== LOC106571178, Apolipoprotein B-100-like, Salmo salar ==

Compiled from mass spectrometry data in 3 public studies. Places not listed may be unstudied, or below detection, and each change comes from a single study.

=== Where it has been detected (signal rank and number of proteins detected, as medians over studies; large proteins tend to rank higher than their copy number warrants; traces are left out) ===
blood plasma; no. 8 of 370 (1 study)
blood serum; no. 14 of 440 (1 study)
pituitary gland; no. 3200 of 9400 (1 study)
optic tectum; no. 4600 of 9400 (1 study)
telencephalon; no. 5100 of 9700 (1 study)
medulla oblongata; no. 5200 of 9100 (1 study)
cerebellum; no. 5400 of 9300 (1 study)